# Drosophila melanogaster mRpL53 (Mitochondrial ribosomal protein L53)

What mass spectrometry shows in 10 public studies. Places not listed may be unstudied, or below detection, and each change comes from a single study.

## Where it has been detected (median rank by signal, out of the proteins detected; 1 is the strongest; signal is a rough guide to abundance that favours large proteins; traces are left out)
flight muscle | no. 1200 of 2200 (1 study)
testis | no. 2800 of 5700 (1 study)
prepupa | no. 3200 of 6900 (1 study)
larva | no. 2800 of 5100 (2 studies)
whole body | no. 3000 of 4900 (2 studies, 2000 to 4000)
head | no. 3600 of 5800 (2 studies, 3500 to 3700)

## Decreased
POLγ exonuclease-deficient mtDNA mutator vs tamas wild-type control [whole third instar Drosophila melanogaster larvae]: 1.8× (n=4)
Fl(2)d knockdown vs lacZ control knockdown [Drosophila S2R+ cells]: 2.5× (n=4)

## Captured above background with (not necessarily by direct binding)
formaldehyde crosslinked vs non-crosslinked [oligo-dT polyA+ RNA pull-downs from Drosophila S2 cells]: 5.4× (n=3)

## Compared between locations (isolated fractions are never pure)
jump muscle vs flight muscle [Drosophila melanogaster]: 1.9× lower (n=2)